== LOC100816132 – Ubiquitin-like modifier-activating enzyme 5, Glycine max ==

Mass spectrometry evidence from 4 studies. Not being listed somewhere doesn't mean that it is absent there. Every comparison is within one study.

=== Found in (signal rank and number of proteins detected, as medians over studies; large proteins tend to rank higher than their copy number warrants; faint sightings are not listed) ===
- tofu	#710 of 1300 (1 study)
- root	#1600 of 5500 (1 study)
- alternative protein food	#2600 of 4300 (1 study)
- leaf	#4200 of 7200 (1 study)